Title: Cavia porcellus PREB WD_REPEATS_REGION domain-containing protein

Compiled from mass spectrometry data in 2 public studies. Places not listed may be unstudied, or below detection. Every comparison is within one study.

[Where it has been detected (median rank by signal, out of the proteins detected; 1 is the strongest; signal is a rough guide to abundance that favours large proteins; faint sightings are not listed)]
* retina  #750 of 6600 (1 study)
* choroid  #1900 of 6700 (1 study)
* sclera  #2000 of 6100 (1 study)

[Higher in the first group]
* aortic constriction plus isoproterenol heart failure vs sham control [left ventricle free wall of guinea pig hearts]: 1.4-fold (n=4)